Protein abundance in liver of chow-fed male C57BL/6N mice given vehicle (1 to 271 of 4345)

Whole liver was taken from adult male C57BL/6N mice fed a standard chow diet and given daily oral vehicle for four weeks. These are the untreated controls in a study of an oral inhibitor of mitochondrial transcription, a drug that blocks the mitochondrial RNA polymerase POLRMT.

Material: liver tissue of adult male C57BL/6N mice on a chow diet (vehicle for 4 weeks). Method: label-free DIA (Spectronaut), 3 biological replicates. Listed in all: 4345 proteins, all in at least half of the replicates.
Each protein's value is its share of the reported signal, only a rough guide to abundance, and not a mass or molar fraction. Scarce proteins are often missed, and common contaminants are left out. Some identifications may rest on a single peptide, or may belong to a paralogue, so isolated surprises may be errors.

Hbb-b1 (Hemoglobin subunit beta-1): 6%; Hbb-bs (Beta-globin): 2.1%; Fabp1 (Fatty acid-binding protein, liver): 2%; Hba (Hemoglobin subunit alpha): 1.8%; Gstp1 (Glutathione S-transferase P 1): 1.5%; Ass1 (Argininosuccinate synthase): 0.98%; Adh1 (Alcohol dehydrogenase 1): 0.96%; Aldob (Fructose-bisphosphate aldolase B): 0.93%; Cps1 (Carbamoyl-phosphate synthase [ammonia], mitochondrial): 0.9%; Gsta3 (Glutathione S-transferase A3): 0.89%; Atp5f1b (ATP synthase F(1) complex catalytic subunit beta, mitochondrial): 0.8%; Ca3 (Carbonic anhydrase 3): 0.77%; Bhmt (Betaine--homocysteine S-methyltransferase 1): 0.77%; Gm11214: 0.7%; Atp5f1a (ATP synthase F(1) complex subunit alpha, mitochondrial): 0.68%; Actb (Actin, cytoplasmic 1): 0.67%; Mup17 (Major urinary protein 17): 0.66%; Sod1 (Superoxide dismutase [Cu-Zn]): 0.63%; Gapdh (Glyceraldehyde-3-phosphate dehydrogenase): 0.61%; Ahcy (Adenosylhomocysteinase): 0.58%; Aldh2 (Aldehyde dehydrogenase, mitochondrial): 0.54%; Sord (Sorbitol dehydrogenase): 0.54%; H4c1 (Histone H4): 0.52%; Eef1a1 (Elongation factor 1-alpha 1): 0.51%; Hba-a1 (Alpha globin 1): 0.51%; Prdx1 (Peroxiredoxin-1): 0.5%.
Scp2 (Sterol carrier protein 2): 0.5%; Arg1 (Arginase-1): 0.49%; Gstm1 (Glutathione S-transferase Mu 1): 0.49%; Alb (Albumin): 0.48%; Acaa2 (3-ketoacyl-CoA thiolase, mitochondrial): 0.47%; Gstm2 (Glutathione S-transferase Mu 2): 0.45%; Hmgcs2 (Hydroxymethylglutaryl-CoA synthase, mitochondrial): 0.44%; Rida (2-iminobutanoate/2-iminopropanoate deaminase): 0.42%; Akr1c6 (Estradiol 17 beta-dehydrogenase 5): 0.42%; Fbp1 (Fructose-1,6-bisphosphatase 1): 0.41%; Mup2 (Major urinary protein 2): 0.41%; Ddt (D-dopachrome decarboxylase): 0.4%; Cad (Multifunctional protein CAD): 0.39%; H2ax (Histone H2AX): 0.38%; H2bc14/H2bc9/H2bc18/… (Histone H2B type 1-M): 0.38%; Rps27a (Ubiquitin-ribosomal protein eS31 fusion protein): 0.38%; Selenbp2 (Selenium-binding protein 2): 0.36%; Glud1 (Glutamate dehydrogenase 1, mitochondrial): 0.36%; Cyb5a (Cytochrome b5): 0.33%; Cat (Catalase): 0.33%; Rgn (Regucalcin): 0.32%; H1-4 (Histone H1.4): 0.3%; Prdx6 (Peroxiredoxin-6): 0.29%; Aldh1a1 (Aldehyde dehydrogenase 1A1): 0.29%; Aldh1l1 (Cytosolic 10-formyltetrahydrofolate dehydrogenase): 0.29%; Mgst1 (Microsomal glutathione S-transferase 1): 0.29%.
Dbi (Acyl-CoA-binding protein): 0.28%; Gnmt (Glycine N-methyltransferase): 0.28%; Cox5a (Cytochrome c oxidase subunit 5A, mitochondrial): 0.27%; Eno1 (Alpha-enolase): 0.27%; H1-3 (Histone H1.3): 0.27%; Hspe1 (10 kDa heat shock protein, mitochondrial): 0.26%; Ppia (Peptidyl-prolyl cis-trans isomerase A): 0.26%; Got2 (Aspartate aminotransferase, mitochondrial): 0.25%; Mtco2 (Cytochrome c oxidase subunit 2): 0.25%; Otc (Ornithine transcarbamylase, mitochondrial): 0.25%; Ces3b (Carboxylesterase 3B): 0.24%; Hsp90ab1 (Heat shock protein HSP 90-beta): 0.24%; Ldha (L-lactate dehydrogenase A chain): 0.24%; Ces3a (Carboxylesterase 3A): 0.24%; Uox (Uricase): 0.24%; Tkfc (Triokinase/FMN cyclase): 0.23%; Etfb (Electron transfer flavoprotein subunit beta): 0.23%; Mdh1 (Malate dehydrogenase, cytoplasmic): 0.23%; Krt19 (Keratin, type I cytoskeletal 19): 0.22%; Slc25a5 (ADP/ATP translocase 2): 0.21%; Ces1c (Carboxylesterase 1C): 0.21%; Hspa8 (Heat shock cognate 71 kDa protein): 0.21%; P4hb (Protein disulfide-isomerase): 0.21%; Pgk1 (Phosphoglycerate kinase 1): 0.2%; Krt18 (Keratin, type I cytoskeletal 18): 0.2%; Idh1 (Isocitrate dehydrogenase [NADP] cytoplasmic): 0.2%.
Gstz1 (Maleylacetoacetate isomerase): 0.19%; Cyp2d10 (Cytochrome P450 2D10): 0.19%; Hsp90b1 (Endoplasmin): 0.19%; Fah (Fumarylacetoacetase): 0.19%; Gpd1 (Glycerol-3-phosphate dehydrogenase [NAD(+)], cytoplasmic): 0.19%; Ugt1a9 (UDP-glucuronosyltransferase 1A9): 0.18%; Tenm1 (Teneurin-1): 0.18%; Pdia3 (Protein disulfide-isomerase A3): 0.18%; Etfa (Electron transfer flavoprotein subunit alpha, mitochondrial): 0.18%; Aldh6a1 (Methylmalonate-semialdehyde/malonate-semialdehyde dehydrogenase [acylating], mitochondrial): 0.18%; Mat1a (S-adenosylmethionine synthase isoform type-1): 0.18%; Glo1 (Lactoylglutathione lyase): 0.18%; H3c1 (Histone H3.1): 0.18%; Pgrmc1 (Membrane-associated progesterone receptor component 1): 0.18%; Mif (Macrophage migration inhibitory factor): 0.17%; Ugt2b5 (UDP-glucuronosyltransferase): 0.17%; Pygl (Glycogen phosphorylase, liver form): 0.17%; Tkt (Transketolase): 0.17%; Asl (Argininosuccinate lyase): 0.16%; Cox4i1 (Cytochrome c oxidase subunit 4 isoform 1, mitochondrial): 0.16%; Hspa5 (Endoplasmic reticulum chaperone BiP): 0.16%; Eef1g (Elongation factor 1-gamma): 0.16%; Abhd14b (Putative protein-lysine deacylase ABHD14B): 0.16%; Mdh2 (Malate dehydrogenase, mitochondrial): 0.16%; Haao (3-hydroxyanthranilate 3,4-dioxygenase): 0.15%; Hpd (4-hydroxyphenylpyruvate dioxygenase): 0.15%.
Apoa1 (Apolipoprotein A-I): 0.15%; Me1 (NADP-dependent malic enzyme): 0.15%; Ndufs2 (NADH dehydrogenase [ubiquinone] iron-sulfur protein 2, mitochondrial): 0.15%; Hadh (Hydroxyacyl-coenzyme A dehydrogenase, mitochondrial): 0.15%; Hspd1 (60 kDa heat shock protein, mitochondrial): 0.15%; Aldoa (Fructose-bisphosphate aldolase A): 0.15%; Glul (Glutamine synthetase): 0.15%; Krt8 (Keratin, type II cytoskeletal 8): 0.15%; Grhpr (Glyoxylate reductase/hydroxypyruvate reductase): 0.15%; Adk (Adenosine kinase): 0.15%; Calr (Calreticulin): 0.14%; Pcx (Pyruvate carboxylase): 0.14%; Decr1 (2,4-dienoyl-CoA reductase [(3E)-enoyl-CoA-producing], mitochondrial): 0.14%; Hnrnpa2b1 (Heterogeneous nuclear ribonucleoproteins A2/B1): 0.14%; Asb6 (Ankyrin repeat and SOCS box protein 6): 0.14%; Cox5b (Cytochrome c oxidase subunit 5B, mitochondrial): 0.14%; Prdx5 (Peroxiredoxin-5, mitochondrial): 0.14%; Hadhb (Trifunctional enzyme subunit beta, mitochondrial): 0.13%; Fau (Ubiquitin-like FUBI-ribosomal protein eS30 fusion protein): 0.13%; Txn (Thioredoxin): 0.13%; Hadha (Trifunctional enzyme subunit alpha, mitochondrial): 0.13%; Hoga1 (4-hydroxy-2-oxoglutarate aldolase, mitochondrial): 0.13%; Cyb5r3 (NADH-cytochrome b5 reductase 3): 0.13%; Ndrg2 (Protein NDRG2): 0.13%; Cox6c (Cytochrome c oxidase subunit 6C): 0.12%; Tuba4a (Tubulin alpha-4A chain): 0.12%.
Ephx2 (Bifunctional epoxide hydrolase 2): 0.12%; Cyc1 (Cytochrome c1, heme protein, mitochondrial): 0.12%; Nme1 (Nucleoside diphosphate kinase A): 0.12%; Sardh (Sarcosine dehydrogenase, mitochondrial): 0.12%; Ces1d (Carboxylesterase 1D): 0.12%; Acat2 (Acetyl-CoA acetyltransferase, cytosolic): 0.12%; Acta2/Actg2 (Actin, aortic smooth muscle): 0.11%; Rps25 (Small ribosomal subunit protein eS25): 0.11%; Tf (Serotransferrin): 0.11%; Ephb6 (Ephrin type-B receptor 6): 0.11%; Csad (Cysteine sulfinic acid decarboxylase): 0.11%; Tpi1 (Triosephosphate isomerase): 0.11%; Hspa9 (Stress-70 protein, mitochondrial): 0.11%; Aldh4a1 (Delta-1-pyrroline-5-carboxylate dehydrogenase, mitochondrial): 0.11%; Rplp2 (Large ribosomal subunit protein P2): 0.11%; Rdh7 (Retinol dehydrogenase 7): 0.11%; Scrn3 (Secernin-3): 0.11%; Inmt (Indolethylamine N-methyltransferase): 0.11%; Atp5pd (ATP synthase peripheral stalk subunit d, mitochondrial): 0.11%; Rps4x (Small ribosomal subunit protein eS4): 0.11%; Mtatp8 (ATP synthase F(0) complex subunit 8): 0.11%; Cyp2e1 (Cytochrome P450 2E1): 0.11%; Sdhb (Succinate dehydrogenase [ubiquinone] iron-sulfur subunit, mitochondrial): 0.11%; Rps9 (Small ribosomal subunit protein uS4): 0.11%; Akr1c14 (3-alpha-hydroxysteroid dehydrogenase type 1): 0.11%; Gpx1 (Glutathione peroxidase 1): 0.11%.
Rps18 (Small ribosomal subunit protein uS13): 0.11%; Calm1/Calm2/Calm3 (Calmodulin-1): 0.11%; Acsf2 (Medium-chain acyl-CoA ligase ACSF2, mitochondrial): 0.1%; Ugt2b36 (UDP-glucuronosyltransferase): 0.1%; Tubb4b (Tubulin beta-4B chain): 0.1%; Adh5 (Alcohol dehydrogenase class-3): 0.1%; Nudt19 (Acyl-coenzyme A diphosphatase NUDT19): 0.1%; Lap3 (Cytosol aminopeptidase): 0.1%; Acox1 (Peroxisomal acyl-coenzyme A oxidase 1): 0.1%; Got1 (Aspartate aminotransferase, cytoplasmic): 0.1%; Cs (Citrate synthase, mitochondrial): 0.1%; Acat1 (Acetyl-CoA acetyltransferase, mitochondrial): 0.1%; Mthfd1 (C-1-tetrahydrofolate synthase, cytoplasmic): 0.1%; Mup14 (Major urinary protein 14): 0.1%; Pah (Phenylalanine-4-hydroxylase): 0.1%; Acsl5 (Long-chain-fatty-acid--CoA ligase 5): 0.1%; Rrbp1 (Ribosome-binding protein 1): 0.1%; Uqcrc1 (Cytochrome b-c1 complex subunit 1, mitochondrial): 0.099%; Nipsnap1 (Protein NipSnap homolog 1): 0.099%; Fasn (Fatty acid synthase): 0.099%; Urah (5-hydroxyisourate hydrolase): 0.098%; Aox3 (Aldehyde oxidase 3): 0.098%; Shmt2 (Serine hydroxymethyltransferase, mitochondrial): 0.098%; Rps3 (Small ribosomal subunit protein uS3): 0.098%; Tst (Thiosulfate sulfurtransferase): 0.098%; Cyp2d11 (Cytochrome P450 2D11): 0.098%.
Park7 (Parkinson disease protein 7 homolog): 0.097%; Slc27a2 (Long-chain fatty acid transport protein 2): 0.097%; Aldh9a1 (4-trimethylaminobutyraldehyde dehydrogenase): 0.097%; Mup7 (Major urinary protein 7): 0.096%; Etfdh (Electron transfer flavoprotein-ubiquinone oxidoreductase, mitochondrial): 0.096%; Ak2 (Adenylate kinase 2, mitochondrial): 0.096%; Apoe (Apolipoprotein E): 0.095%; Ugt2b1 (UDP-glucuronosyltransferase): 0.094%; Uroc1 (Urocanate hydratase): 0.094%; Rpl18 (Large ribosomal subunit protein eL18): 0.094%; Sdha (Succinate dehydrogenase [ubiquinone] flavoprotein subunit, mitochondrial): 0.094%; Ces1f (Carboxylesterase 1F): 0.093%; Rpl6 (Large ribosomal subunit protein eL6): 0.093%; Ywhaz (14-3-3 protein zeta/delta): 0.093%; Msh6 (DNA mismatch repair protein Msh6): 0.092%; Cyp2c29 (Cytochrome P450 2C29): 0.091%; Acsl1 (Long-chain-fatty-acid--CoA ligase 1): 0.09%; Nudt7 (Peroxisomal coenzyme A diphosphatase NUDT7): 0.09%; Cox6b1 (Cytochrome c oxidase subunit 6B1): 0.089%; Dmgdh (Dimethylglycine dehydrogenase, mitochondrial): 0.089%; Rpl27a (Large ribosomal subunit protein uL15): 0.089%; Ndufa4 (Cytochrome c oxidase subunit NDUFA4): 0.088%; Aco2 (Aconitate hydratase, mitochondrial): 0.088%; Bdh1 (D-beta-hydroxybutyrate dehydrogenase, mitochondrial): 0.088%; Hsd11b1 (11-beta-hydroxysteroid dehydrogenase 1): 0.088%; Reep6 (Receptor expression-enhancing protein 6): 0.087%.
Pklr (Pyruvate kinase): 0.086%; Suclg1 (Succinate--CoA ligase [ADP/GDP-forming] subunit alpha, mitochondrial): 0.086%; Gcdh (Glutaryl-CoA dehydrogenase, mitochondrial): 0.086%; Glyat (Glycine N-acyltransferase): 0.086%; Hmgcs1 (Hydroxymethylglutaryl-CoA synthase, cytoplasmic): 0.086%; Echs1 (Enoyl-CoA hydratase, mitochondrial): 0.085%; Slc25a12 (Electrogenic aspartate/glutamate antiporter SLC25A12, mitochondrial): 0.084%; Serpina1a (Alpha-1-antitrypsin 1-1): 0.084%; Hsd17b10 (3-hydroxyacyl-CoA dehydrogenase type-2): 0.084%; Ccl27 (C-C motif chemokine 27): 0.084%; Comt (Catechol O-methyltransferase): 0.083%; Rps19 (Small ribosomal subunit protein eS19): 0.082%; Uqcrfs1 (Cytochrome b-c1 complex subunit Rieske, mitochondrial): 0.081%; Tmt1b (Thiol S-methyltransferase TMT1B): 0.081%; Ugp2 (UTP--glucose-1-phosphate uridylyltransferase): 0.081%; Sec14l2 (SEC14-like protein 2): 0.08%; Rpl19 (Large ribosomal subunit protein eL19): 0.08%; Bphl (Serine hydrolase BPHL): 0.08%; Aadac (Arylacetamide deacetylase): 0.08%; Vim (Vimentin): 0.08%; Pcbd1 (Pterin-4-alpha-carbinolamine dehydratase): 0.079%; Aldh7a1 (Alpha-aminoadipic semialdehyde dehydrogenase): 0.079%; Atp5f1c (ATP synthase F(1) complex subunit gamma, mitochondrial): 0.079%; Akr1a1 (Aldo-keto reductase family 1 member A1): 0.079%; Rpl7a (Large ribosomal subunit protein eL8): 0.079%; H2-D1 (H-2 class I histocompatibility antigen, D-B alpha chain): 0.078%.
Rttn (Rotatin): 0.077%; Aldh8a1 (2-aminomuconic semialdehyde dehydrogenase): 0.077%; Acadl (Long-chain specific acyl-CoA dehydrogenase, mitochondrial): 0.077%; Cyp27a1 (Sterol 26-hydroxylase, mitochondrial): 0.077%; Q91V76 (Ester hydrolase C11orf54 homolog): 0.077%; Uqcrc2 (Cytochrome b-c1 complex subunit 2, mitochondrial): 0.077%; Anxa5 (Annexin A5): 0.076%; H2ac20/Hist2h2aa1 (Histone H2A type 2-C): 0.076%; Ces2a (Pyrethroid hydrolase Ces2a): 0.076%; Sult2a8 (Sulfotransferase 2A8): 0.076%; Dld (Dihydrolipoyl dehydrogenase, mitochondrial): 0.076%; Tuba1c (Tubulin alpha-1C chain): 0.076%; Ces2b (Carboxylic ester hydrolase): 0.075%; Khk (Ketohexokinase): 0.075%; Cth (Cystathionine gamma-lyase): 0.075%; Fmo5 (Flavin-containing monooxygenase 5): 0.075%; Vcp (Transitional endoplasmic reticulum ATPase): 0.075%; Hmgcl (Hydroxymethylglutaryl-CoA lyase, mitochondrial): 0.074%; Rpl8 (Large ribosomal subunit protein uL2): 0.074%; Rdh16 (Retinol dehydrogenase 16): 0.074%; Qdpr (Dihydropteridine reductase): 0.074%; Ephx1 (Epoxide hydrolase 1): 0.074%; Sigmar1 (Sigma non-opioid intracellular receptor 1): 0.073%; Khsrp (Far upstream element-binding protein 2): 0.073%; Rpl15 (Large ribosomal subunit protein eL15): 0.073%; Rps3a (Small ribosomal subunit protein eS1): 0.073%.
Ppa1 (Inorganic pyrophosphatase): 0.073%; Shmt1 (Serine hydroxymethyltransferase, cytosolic): 0.073%; Atp5po (ATP synthase peripheral stalk subunit OSCP, mitochondrial): 0.073%; Eef2 (Elongation factor 2): 0.072%; Slc25a3 (Solute carrier family 25 member 3): 0.072%; Rpl13 (Large ribosomal subunit protein eL13): 0.072%; Por (NADPH--cytochrome P450 reductase): 0.072%; Maob (Amine oxidase [flavin-containing] B): 0.072%; Pgm1 (Phosphoglucomutase-1): 0.071%; Hsd17b4 (Peroxisomal multifunctional enzyme type 2): 0.071%; Pbld1 (Phenazine biosynthesis-like domain-containing protein 1): 0.071%.

Hemoglobin chains are among the most abundant proteins because liver is a highly perfused organ that retains blood. Beyond those, the list looks like a typical hepatocyte proteome: liver fatty acid-binding protein, urea-cycle enzymes (Ass1, Cps1, Arg1), aldolase B and several glutathione S-transferases.